## Immunomodulatory human bone marrow MSC extracellular vesicle preparations compared with vesicles from platelet lysate medium alone

Mesenchymal stromal cells from human bone marrow were cultured in platelet lysate-supplemented medium, and extracellular vesicles were prepared from their conditioned medium. The preparations compared here had suppressed a multi-donor mixed lymphocyte reaction, an assay the study found to predict efficacy against graft-versus-host disease in mice. The comparison group is vesicles prepared by the same procedure from unconditioned medium, so the difference reflects what the cells add to the preparation.

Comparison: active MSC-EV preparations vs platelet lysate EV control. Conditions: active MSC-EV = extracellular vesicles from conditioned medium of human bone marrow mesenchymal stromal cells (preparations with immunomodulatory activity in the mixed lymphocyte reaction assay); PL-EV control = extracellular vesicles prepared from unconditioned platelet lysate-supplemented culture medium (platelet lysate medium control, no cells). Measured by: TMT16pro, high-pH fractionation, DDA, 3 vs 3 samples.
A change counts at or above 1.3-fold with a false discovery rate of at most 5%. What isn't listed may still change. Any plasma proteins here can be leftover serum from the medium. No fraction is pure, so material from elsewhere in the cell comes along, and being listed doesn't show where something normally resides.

Of 921 proteins tested, 81 were higher and 9 lower in “active MSC-EV” than in “PL-EV control”.

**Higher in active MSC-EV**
  CCDC80, Coiled-coil domain-containing protein 80 [63-fold, 3/3 agree]
  HTRA1, Serine protease HTRA1 [59-fold, 3/3 agree]
  LOXL2, Lysyl oxidase homolog 2 [56-fold, 3/3 agree]
  GNG12, Guanine nucleotide-binding protein G(I)/G(S)/G(O) subunit gamma-12 [33-fold, 3/3 agree]
  SRPX, Sushi repeat-containing protein SRPX [31-fold, 3/3 agree]
  PTX3, Pentraxin-related protein PTX3 [30-fold, 3/3 agree]
  COL1A2, Collagen alpha-2(I) chain [24-fold, 3/3 agree]
  POSTN, Periostin [24-fold, 3/3 agree]
  SERPINE2, Glia-derived nexin [21-fold, 3/3 agree]
  THBS2, Thrombospondin-2 [20-fold, 3/3 agree]
  ADAMTS1, A disintegrin and metalloproteinase with thrombospondin motifs 1 [20-fold, 3/3 agree]
  ANGPTL4, Angiopoietin-related protein 4 [19-fold, 3/3 agree]
  COL1A1, Collagen alpha-1(I) chain [17-fold, 3/3 agree]
  CYR61, Protein CYR61 [17-fold, 3/3 agree]
  EDIL3, EGF-like repeat and discoidin I-like domain-containing protein 3 [17-fold, 3/3 agree]
  WNT5B, Protein Wnt-5b [16-fold, 3/3 agree]
  OLFML3, Olfactomedin-like protein 3 [16-fold, 3/3 agree]
  PLOD1, Procollagen-lysine,2-oxoglutarate 5-dioxygenase 1 [16-fold, 3/3 agree]
  MFGE8, Lactadherin [15-fold, 3/3 agree]
  COL6A2, Collagen alpha-2(VI) chain [15-fold, 3/3 agree]
  PXDN, Peroxidasin homolog [15-fold, 3/3 agree]
  LRRC17, Leucine-rich repeat-containing protein 17 [14-fold, 3/3 agree]
  ADAMTSL1, ADAMTS-like protein 1 [13-fold, 3/3 agree]
  COL6A1, Collagen alpha-1(VI) chain [12-fold, 3/3 agree]
  LTBP2, Latent-transforming growth factor beta-binding protein 2 [9.9-fold, 3/3 agree]
  HSPG2, Basement membrane-specific heparan sulfate proteoglycan core protein [9.1-fold, 3/3 agree]
  COL5A1, Collagen alpha-1(V) chain [8.8-fold, 3/3 agree]
  SCUBE3, Signal peptide, CUB and EGF-like domain-containing protein 3 [8.7-fold, 3/3 agree]
  CCN2, CCN family member 2 [8.3-fold, 3/3 agree]
  TIMP3, Metalloproteinase inhibitor 3 [8.2-fold, 3/3 agree]
  CEMIP, Cell migration-inducing and hyaluronan-binding protein [8.2-fold, 3/3 agree]
  COL3A1, Collagen alpha-1(III) chain [8.2-fold, 3/3 agree]
  MMP2, 72 kDa type IV collagenase [8.1-fold, 3/3 agree]
  COL6A3, Collagen alpha-3(VI) chain [8-fold, 3/3 agree]
  VIM, Vimentin [7.4-fold, 3/3 agree]
  TGFBI, Transforming growth factor-beta-induced protein ig-h3 [7.3-fold, 3/3 agree]
  LAMA4, Laminin subunit alpha-4 [6.9-fold, 3/3 agree]
  LAMB1, Laminin subunit beta-1 [6.3-fold, 3/3 agree]
  FBN1, Fibrillin-1 [6.2-fold, 3/3 agree]
  SLC1A5, Neutral amino acid transporter B(0) [5.4-fold, 3/3 agree]
  SEMA3C, Semaphorin-3C [5.3-fold, 3/3 agree]
  COL4A2, Collagen alpha-2(IV) chain [5.3-fold, 3/3 agree]
  SLIT3, Slit homolog 3 protein [5.2-fold, 3/3 agree]
  COL12A1, Collagen alpha-1(XII) chain [5.1-fold, 3/3 agree]
  NID2, Nidogen-2 [5.1-fold, 3/3 agree]
  ANXA6, Annexin A6 [5-fold, 3/3 agree]
  ANXA2, Annexin A2 [4.9-fold, 3/3 agree]
  LAMC1, Laminin subunit gamma-1 [4.7-fold, 3/3 agree]
  NT5E, 5'-nucleotidase [4.3-fold, 3/3 agree]
  EMILIN1, EMILIN-1 [4.1-fold, 3/3 agree]
  CKM, Creatine kinase M-type [3.9-fold, 3/3 agree]
  SERPINE1, Plasminogen activator inhibitor 1 [3.8-fold, 3/3 agree]
  LGALS1, Galectin-1 [3.6-fold, 3/3 agree]
  CD59, CD59 glycoprotein [3.6-fold, 3/3 agree]
  BASP1, Brain acid soluble protein 1 [3.3-fold, 3/3 agree]
  CD14, Monocyte differentiation antigen CD14 [2.8-fold, 3/3 agree]
  H3-3A, Histone H3 [2.8-fold, 3/3 agree]
  BMP1, Bone morphogenetic protein 1 [2.7-fold, 3/3 agree]
  ANPEP, Aminopeptidase N [2.6-fold, 3/3 agree]
  H4C1, Histone H4 [2.5-fold, 3/3 agree]
  GPX3, Glutathione peroxidase [2.4-fold, 3/3 agree]
  ANXA1, Annexin A1 [2.4-fold, 3/3 agree]
  ECM1, Extracellular matrix protein 1 [2.3-fold, 3/3 agree]
  PCOLCE, Procollagen C-endopeptidase enhancer 1 [2.2-fold, 3/3 agree]
  EXT2, Exostosin-2 [2.2-fold, 3/3 agree]
  ARHGAP1, Rho GTPase-activating protein 1 [2.1-fold, 3/3 agree]
  COPZ1, Coatomer subunit zeta-1 [2-fold, 3/3 agree]
  QSOX1, Sulfhydryl oxidase 1 [2-fold, 3/3 agree]
  RACK1, Receptor of-activated protein C kinase 1 [2-fold, 3/3 agree]
  ITGAV, Integrin alpha-V [2-fold, 3/3 agree]
  SDCBP, Syndecan binding protein (Syntenin), isoform CRA_a [1.9-fold, 3/3 agree]
  ACAT2, Acetyl-CoA acetyltransferase, cytosolic [1.7-fold, 3/3 agree]
  LBP, Lipopolysaccharide-binding protein [1.7-fold, 3/3 agree]
  CPN2, Carboxypeptidase N subunit 2 [1.7-fold, 3/3 agree]
  EXT1, Exostosin-1 [1.7-fold, 3/3 agree]
  LRP1, Prolow-density lipoprotein receptor-related protein 1 [1.6-fold, 3/3 agree]
  PRDX2, Peroxiredoxin-2 [1.6-fold, 3/3 agree]
  ANGPTL8, Angiopoietin-like protein 8 [1.6-fold, 3/3 agree]
  INHBC, Inhibin beta C chain [1.5-fold, 3/3 agree]
  SERPINA10, Protein Z-dependent protease inhibitor [1.5-fold, 3/3 agree]
  PLTP, Phospholipid transfer protein [1.5-fold, 3/3 agree]

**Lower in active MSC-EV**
  CCL5, C-C motif chemokine [2-fold, 3/3 agree]
  FHL1, Four and a half LIM domains protein 1 [1.6-fold, 3/3 agree]
  TNIK, TRAF2 and NCK-interacting protein kinase [1.6-fold, 3/3 agree]
  CFL1, Cofilin-1 [1.6-fold, 3/3 agree]
  CAP1, Adenylyl cyclase-associated protein 1 [1.5-fold, 3/3 agree]
  DPYSL2, Dihydropyrimidinase-related protein 2 [1.5-fold, 3/3 agree]
  RAC1, Ras-related C3 botulinum toxin substrate 1 [1.4-fold, 3/3 agree]
  RALB, Ras-related protein Ral-B [1.4-fold, 3/3 agree]
  SPTB, Spectrin beta chain, erythrocytic [1.3-fold, 3/3 agree]

The proteins enriched in the cell-derived preparations are mostly stromal extracellular matrix and secreted factors: collagens I, V and VI, LOXL2, HTRA1, CCDC80, periostin, thrombospondin-2, PTX3 and the CCN proteins CYR61 and CCN2. Preparations without immunomodulatory activity show almost the same change, so these proteins indicate MSC origin and not potency. The few proteins lower in the MSC preparations, such as CCL5 and erythrocyte spectrin, fit material carried over from platelet lysate.